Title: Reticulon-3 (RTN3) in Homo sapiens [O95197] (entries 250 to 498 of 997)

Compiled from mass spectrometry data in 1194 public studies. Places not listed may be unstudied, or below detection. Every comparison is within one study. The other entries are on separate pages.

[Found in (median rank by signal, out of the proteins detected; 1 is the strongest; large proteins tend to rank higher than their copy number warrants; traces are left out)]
* OMM2.3 cells — no. 930 of 3300 (1 study)
* ERα-CALUX cells — no. 1100 of 4700 (1 study)
* DU145 cells — no. 1300 of 6200 (2 studies)
* pericytes (Homo sapiens with Human immunodeficiency virus 1 with Severe acute respiratory syndrome coronavirus 2) — no. 1300 of 6500 (1 study)
* hepatocytes — no. 980 of 3500 (7 studies, 650 to 1300)
* iPSC-derived cardiac cells — no. 1400 of 6800 (1 study)
* H4 neuroglioma cells — no. 960 of 3500 (1 study)
* bronchial epithelial cells (Homo sapiens with Severe acute respiratory syndrome-related coronavirus) — no. 1200 of 5400 (1 study)
* HGEK-16 gingival keratinocytes (Homo sapiens with Aggregatibacter actinomycetemcomitans) — no. 950 of 3300 (1 study)
* HT-29 cells — no. 1400 of 7100 (6 studies, 460 to 3900)
* induced pluripotent stem cells — no. 1400 of 6900 (18 studies, middle half 1200 to 2000)
* HFF-1 cells — no. 1100 of 4700 (4 studies, 360 to 1700)
* MEG-01 cells — no. 1400 of 7300 (2 studies, 1400 to 1500)
* HGEK-16 gingival keratinocytes (Homo sapiens with Aggregatibacter aphrophilus) — no. 950 of 3300 (1 study)
* podocytes — no. 850 of 2700 (2 studies, 840 to 870)
* iPSC-derived myoblasts — no. 1300 of 5700 (1 study)
* blood outgrowth endothelial cells — no. 1500 of 8300 (1 study)
* meibomian gland carcinoma cells — no. 1000 of 3800 (1 study)
* adipose tissue mast cells — no. 910 of 3000 (1 study)
* lung endothelial cells — no. 1500 of 8500 (1 study)
* glioblastoma stem cells — no. 910 of 2900 (2 studies, 730 to 1100)
* U-87 MG cells — no. 1200 of 5200 (4 studies, 250 to 2300)
* MV4-11 cells — no. 1300 of 6300 (4 studies, 630 to 2300)
* synovial fibroblasts — no. 1300 of 6000 (1 study)
* CD34+ bone marrow cells — no. 1100 of 4100 (1 study)
* skull — no. 1100 of 4200 (2 studies, 460 to 1700)
* iPSC-derived cardiomyocytes — no. 1200 of 4600 (6 studies, 550 to 1700)
* THP-1 macrophages — no. 1200 of 4800 (7 studies, 730 to 2000)
* bile duct — no. 1200 of 4600 (1 study)
* Huh7 cells — no. 1400 of 7000 (12 studies, middle half 770 to 2400)
* articular chondrocytes — no. 1500 of 7200 (1 study)
* umbilical vein endothelial cells — no. 1300 of 5900 (3 studies, 900 to 2400)
* cortical plate — no. 870 of 2600 (1 study)
* adrenal gland — no. 1400 of 6300 (1 study)
* amniotic fluid cells — no. 900 of 2700 (1 study)
* colon — no. 1100 of 4300 (6 studies, 740 to 3000)
* aortic endothelial cells — no. 1600 of 8600 (1 study)
* Calu-3 cells (Homo sapiens with Severe acute respiratory syndrome coronavirus 2) — no. 1500 of 7400 (4 studies, 650 to 2700)
* HCC1937 cells — no. 1100 of 4100 (1 study)
* Capan-2 cells — no. 850 of 2400 (3 studies, 240 to 1200)
* Panc-1 cells — no. 1300 of 5900 (7 studies, 880 to 2700)
* wound fluid — no. 480 of 750 (1 study)
* KG-1a cells — no. 1300 of 6000 (1 study)
* iPSC-derived neural cells — no. 1600 of 8300 (1 study)
* brain endothelial cells — no. 1600 of 8500 (1 study)
* neural stem cell spheroids — no. 900 of 2600 (1 study)
* paraganglioma — no. 1000 of 3500 (1 study)
* bone marrow stromal stem cells — no. 1100 of 3700 (1 study)
* Calu-3 cells — no. 1500 of 7400 (2 studies, 650 to 2400)
* bronchial epithelial cells (Homo sapiens with Severe acute respiratory syndrome coronavirus 2) — no. 1300 of 5400 (1 study)
* kidney — no. 1100 of 3800 (4 studies, 830 to 2700)
* A549 cells (Homo sapiens with Influenza A virus) — no. 1500 of 7100 (4 studies, 980 to 2300)
* PL-21 cells — no. 1400 of 5700 (1 study)
* LNCaP cells — no. 1300 of 5000 (8 studies, middle half 1100 to 2400)
* OECM-1 cells — no. 1500 of 6700 (1 study)
* OE33 cells — no. 1200 of 4600 (2 studies, 360 to 2100)
* bronchial epithelial cells — no. 1300 of 5500 (1 study)
* HFF-1 cells (Homo sapiens with Monkeypox virus) — no. 1000 of 3000 (1 study)
* dermal lymphatic endothelial cells — no. 1300 of 4600 (1 study)
* epidermal keratinocytes — no. 1100 of 3400 (2 studies, 900 to 1200)
* MDA-MB-231 cells — no. 1300 of 4700 (27 studies, middle half 740 to 1900)
* exocrine pancreas parenchyma — no. 910 of 2500 (1 study)
* HAP1 cells — no. 1600 of 7100 (11 studies, middle half 1000 to 2300)
* drain fluid — no. 710 of 1500 (1 study)
* Expi293F cells — no. 1100 of 3400 (1 study)
* H441 cells — no. 1400 of 5500 (2 studies, 490 to 2200)
* HPNE cells — no. 1300 of 4900 (1 study)
* iPSC-derived macrophages — no. 1200 of 4500 (4 studies, 1100 to 3200)
* KM12C cells — no. 1500 of 6800 (1 study)
* HEL92.1.7 cells — no. 1400 of 5800 (1 study)
* 22Rv1 cells — no. 1300 of 5100 (8 studies, middle half 930 to 1400)
* liver endothelial cells — no. 1700 of 8400 (1 study)
* pancreatic tumor — no. 950 of 2600 (3 studies, 880 to 1500)
* A549-ACE2 cells (Homo sapiens with Severe acute respiratory syndrome coronavirus 2) — no. 1400 of 5700 (3 studies, 520 to 3200)
* skeletal muscle fibers — no. 860 of 2100 (4 studies, 470 to 1500)
* A549-ACE2 cells — no. 1400 of 5700 (3 studies, 530 to 3000)
* WI-38 cells — no. 960 of 2500 (1 study)
* Mono-Mac-6 cells — no. 1500 of 6000 (1 study)
* stem cell-derived cardiomyocyte aggregates — no. 1200 of 4000 (1 study)
* surgical drain fluid — no. 790 of 1700 (1 study)
* HGEK-16 gingival keratinocytes — no. 1100 of 3100 (1 study)
* soleus muscle — no. 1300 of 4700 (2 studies, 1200 to 1500)
* U2OS cells — no. 1400 of 5400 (15 studies, middle half 730 to 2500)
* peripheral blood mononuclear cells — no. 1300 of 4500 (2 studies, 990 to 1600)
* A673 cells — no. 1500 of 5900 (2 studies, 1300 to 1700)
* SK-N-BE(2) cells — no. 1500 of 5600 (1 study)
* liver — no. 1400 of 4800 (16 studies, middle half 1100 to 1400)
* DKFZ-BT40 cells — no. 1500 of 5600 (1 study)
* N/TERT-1 keratinocytes — no. 1600 of 6900 (1 study)
* AMO-1 cells — no. 1400 of 5300 (1 study)
* Jurkat cells — no. 1600 of 6500 (13 studies, middle half 1100 to 2400)
* WaGa cells (Homo sapiens with Merkel cell polyomavirus) — no. 1300 of 4200 (1 study)
* cortical neurons — no. 910 of 2200 (1 study)
* heart left ventricle — no. 1600 of 6800 (2 studies, 1400 to 1800)
* MM6 cells — no. 1500 of 5900 (1 study)
* DLD-1 cells — no. 1600 of 6600 (5 studies, 540 to 2200)
* macrophages — no. 1200 of 3600 (2 studies, 700 to 1700)
* Kasumi-1 cells — no. 1500 of 5900 (1 study)
* PSN1 cells — no. 1900 of 8900 (1 study)
* BT12 cells — no. 970 of 2400 (1 study)
* A375 cells — no. 1600 of 6100 (11 studies, middle half 1500 to 2300)
* CD8+ CAR-T cells — no. 1600 of 6400 (1 study)
* MM1 cells — no. 1500 of 5600 (4 studies, 1400 to 3200)
* CaOV3 cells — no. 1400 of 5000 (1 study)
* OCI-AML3 cells — no. 1400 of 5100 (2 studies, 1000 to 1900)
* HUVEC — no. 1600 of 6300 (6 studies, 640 to 2800)
* iPSC-derived dopaminergic neurons — no. 1900 of 8800 (1 study)
* skin fibroblasts — no. 1300 of 3800 (7 studies, 300 to 2200)
* pancreas — no. 1400 of 4400 (4 studies, 1100 to 1600)
* ME-1 cells — no. 1600 of 5800 (1 study)
* T47D cells — no. 1300 of 4300 (8 studies, middle half 940 to 2500)
* pancreatic stellate cells — no. 1300 of 4200 (1 study)
* CD8+ T cells — no. 1100 of 2900 (1 study)
* heart — no. 1400 of 4300 (2 studies, 860 to 1900)
* BE(2)-C cells — no. 1500 of 5400 (2 studies, 730 to 2300)
* sperm — no. 1500 of 5000 (4 studies, 1300 to 1600)
* HMC3 cells — no. 1900 of 8100 (2 studies, 970 to 2800)
* LS180 cells — no. 2200 of 11000 (1 study)
* BT-20 cells — no. 1600 of 6000 (2 studies, 1400 to 1800)
* left ventricle myocardium — no. 1100 of 2700 (2 studies, 700 to 1500)
* monocytes — no. 1100 of 2900 (4 studies, 720 to 1700)
* PeTa cells — no. 1300 of 3700 (1 study)
* lung microvascular endothelial cells — no. 1400 of 4600 (1 study)
* SK-N-BE(2) cells (Homo sapiens with Human alphaherpesvirus 3) — no. 1600 of 5600 (1 study)
* trophectoderm-like cells — no. 2000 of 8600 (1 study)
* midbrain organoids — no. 1400 of 4400 (2 studies, 430 to 2400)
* HGEK-16 gingival keratinocytes (Homo sapiens with Aggregatibacter aphrophilus with Aggregatibacter actinomycetemcomitans) — no. 1200 of 3300 (1 study)
* colon goblet cells — no. 1700 of 6800 (1 study)
* A375R cells — no. 1600 of 5600 (1 study)
* kidney organoids — no. 1300 of 3800 (2 studies, 510 to 2200)
* pancreatic tumor epithelium — no. 1200 of 3200 (1 study)
* thyroid gland — no. 1400 of 4100 (2 studies, 1300 to 1400)
* transplanted colon organoids — no. 1500 of 4700 (1 study)
* HEK293T cells — no. 1600 of 5600 (34 studies, middle half 1300 to 2000)
* SW48 cells — no. 1300 of 3400 (1 study)
* breast — no. 1700 of 5900 (3 studies, 350 to 2200)
* medulloblastoma — no. 1900 of 7700 (2 studies, 1500 to 2400)
* MCF7 cells — no. 1500 of 4600 (21 studies, middle half 970 to 2600)
* SUP-T1 cells — no. 1100 of 2700 (2 studies, 1000 to 1300)
* QBI-293 cells — no. 1800 of 7000 (1 study)
* pancreatic stroma — no. 990 of 2000 (1 study)
* LOUCY cells — no. 1300 of 3600 (1 study)
* KURAMOCHI cells — no. 1600 of 5100 (1 study)
* pericytes (Homo sapiens with Severe acute respiratory syndrome coronavirus 2) — no. 1800 of 6500 (1 study)
* monocyte-derived dendritic cells — no. 1000 of 2100 (1 study)
* metastatic pancreatic ductal adenocarcinoma tumor — no. 1900 of 7000 (1 study)
* intestinal epithelial cell monolayers — no. 1700 of 5500 (1 study)
* tumor interstitial fluid — no. 1100 of 2200 (1 study)
* skin — no. 1300 of 3400 (9 studies, middle half 940 to 1400)
* hTERT RPE-1 cells — no. 1900 of 7100 (3 studies, 1200 to 2100)
* A549 cells — no. 1800 of 6300 (24 studies, middle half 1100 to 2700)
* Hs 766T cells — no. 1200 of 2700 (1 study)
* EOL-1 cells — no. 1700 of 5900 (1 study)
* ChiPS4 cells — no. 1400 of 3900 (1 study)
* cardiac organoids — no. 1700 of 5200 (2 studies, 1300 to 2100)
* epidermis — no. 1200 of 2600 (1 study)
* PEER cells — no. 1300 of 3400 (1 study)
* monocytes (Homo sapiens with Zika virus) — no. 1200 of 2800 (1 study)
* OCI-AML5 cells — no. 1800 of 5900 (1 study)
* HPAC cells — no. 1100 of 2400 (3 studies, 800 to 1300)
* esophageal epithelium — no. 1200 of 2500 (1 study)
* proximal tubular epithelial cells — no. 1900 of 6400 (1 study)
* lentoid bodies — no. 2200 of 8700 (1 study)
* bone marrow mesenchymal progenitor cells — no. 1400 of 3500 (1 study)
* UT-7 cells — no. 1800 of 5900 (1 study)
* ECRF24 cells — no. 1300 of 3300 (1 study)
* lung tumor — no. 1500 of 4100 (4 studies, 950 to 2400)
* osteosarcoma cells — no. 2000 of 7100 (1 study)
* Huh7 cells (Homo sapiens with SARS coronavirus) — no. 1900 of 6500 (1 study)
* mitral valve — no. 1300 of 3000 (1 study)
* tumor-associated macrophages — no. 1600 of 4700 (2 studies)
* valve interstitial cells — no. 2000 of 7600 (1 study)
* HMy2.C1R cells — no. 2100 of 7700 (1 study)
* astrocytes — no. 1800 of 5600 (1 study)
* HUVEC-CS cells — no. 1800 of 5900 (1 study)
* maternal-fetal contact region — no. 830 of 1200 (1 study)
* granulosa cells — no. 1400 of 3400 (3 studies, 770 to 1500)
* MNT-1 cells — no. 1800 of 5800 (2 studies, 1300 to 2300)
* BEAS-2B cells — no. 1700 of 5200 (2 studies, 1100 to 2400)
* germinal vesicle oocytes — no. 1900 of 6000 (1 study)
* MDA-MB-468 cells — no. 1800 of 5400 (4 studies, 830 to 2200)
* KM12SM cells — no. 2000 of 6700 (1 study)
* BPH1 cells — no. 960 of 1600 (1 study)
* 2102Ep cells — no. 1400 of 3200 (1 study)
* SK-BR-3 cells — no. 1800 of 5600 (3 studies, 720 to 3200)
* adipose-derived stem cells — no. 1400 of 3100 (1 study)
* cardiac microtissue — no. 1400 of 3300 (1 study)
* colon mucosa — no. 1500 of 3700 (4 studies, 1000 to 1600)
* left ventricle — no. 1700 of 5000 (5 studies, 910 to 2600)
* rectal cancer — no. 1600 of 4000 (1 study)
* MKN45 cells — no. 1200 of 2400 (1 study)
* Caco-2 cells — no. 1700 of 4900 (6 studies, 260 to 3300)
* myospheres — no. 1200 of 2500 (1 study)
* pancreatic cancer cell lines — no. 1500 of 3500 (1 study)
* A549 cells (Homo sapiens with Influenza B virus) — no. 1800 of 5300 (1 study)
* skeletal muscle — no. 1200 of 2400 (12 studies, middle half 780 to 1900)
* meninges — no. 1300 of 2800 (2 studies, 1200 to 1400)
* astrocytes (Homo sapiens with Severe acute respiratory syndrome coronavirus 2) — no. 1900 of 5600 (1 study)
* MelJuso cells — no. 1500 of 3400 (1 study)
* HaCaT cells — no. 2200 of 7500 (4 studies, 980 to 4600)
* SKOV3-IP1 cells — no. 2000 of 6300 (1 study)
* SUIT-2 cells — no. 1300 of 2500 (1 study)
* H1688 cells — no. 1200 of 2200 (1 study)
* astrocytes (Homo sapiens with Human immunodeficiency virus 1 with Severe acute respiratory syndrome coronavirus 2) — no. 1900 of 5600 (1 study)
* SK-HEP-1 cells — no. 1500 of 3600 (1 study)
* dental pulp stem cells — no. 1700 of 4400 (1 study)
* CHLA-266 cells — no. 1300 of 2700 (1 study)
* keratinocytes — no. 1600 of 4000 (5 studies, 640 to 2700)
* colorectal tumor — no. 1800 of 5100 (4 studies, 1000 to 3100)
* CCRF-CEM cells — no. 1500 of 3600 (1 study)
* KARPAS-45 cells — no. 1500 of 3400 (1 study)
* HSB-2 cells — no. 1500 of 3300 (1 study)
* P12-ICHIKAWA cells — no. 1500 of 3300 (1 study)
* AsPC-1 cells — no. 1500 of 3200 (2 studies, 1000 to 1900)
* aortic smooth muscle cells — no. 1900 of 5300 (1 study)
* tumor pericytes — no. 1900 of 5600 (1 study)
* neurons — no. 2000 of 5800 (1 study)
* PANC-1 and stellate cell co-culture — no. 1200 of 2000 (1 study)
* SIG-M5 cells — no. 2000 of 5800 (1 study)
* H226 cells — no. 1500 of 3100 (1 study)
* pluripotent stem cells — no. 2000 of 5600 (1 study)
* LNCaP-abl cells — no. 1100 of 1900 (1 study)
* mesangial cells — no. 2200 of 6800 (1 study)
* SD-1 cells — no. 2000 of 5700 (1 study)
* RPE1 cells — no. 1800 of 4600 (3 studies, 790 to 2700)
* medulloblastoma tumor — no. 2400 of 8300 (1 study)
* SW1990 cells — no. 2200 of 7000 (1 study)
* RKO cells — no. 2100 of 6500 (6 studies, 1500 to 3500)
* mesenchymal stem cells — no. 1800 of 4800 (4 studies, 1400 to 4600)
* triple-negative breast cancer cells — no. 1300 of 2300 (1 study)
* ventricular zone — no. 1400 of 2600 (1 study)
* HBEC3-KT cells — no. 1800 of 4600 (1 study)
* SK-OV-3 cells — no. 1900 of 4800 (3 studies, 1100 to 2300)
* HPB-ALL cells — no. 1500 of 3200 (1 study)
* nasal mucosa — no. 1700 of 4000 (1 study)
* CFPAC-1 cells — no. 1300 of 2200 (2 studies, 1200 to 1400)
* HepG2 cells — no. 2100 of 6200 (19 studies, middle half 1600 to 2900)
* HepaRG cells — no. 1300 of 2300 (2 studies, 1100 to 1500)
* naive pluripotent stem cells — no. 1800 of 4300 (1 study)
* PC-3 and PC-3M cells — no. 1400 of 2600 (1 study)
* left atrial appendage — no. 1300 of 2200 (1 study)
* HCT-15 cells — no. 2100 of 5900 (2 studies, 1200 to 3000)
* AGS cells — no. 2000 of 5300 (3 studies, 1900 to 2400)
* skin tumor — no. 2200 of 6500 (1 study)
* dermal microvascular endothelial cells — no. 2300 of 6700 (2 studies, 1100 to 3400)
* kidney cortex — no. 1900 of 4600 (2 studies)
* adrenal medulla — no. 1400 of 2400 (1 study)
* Burkitt lymphoma tumor — no. 1900 of 4900 (1 study)
* WM239A cells — no. 2400 of 7200 (1 study)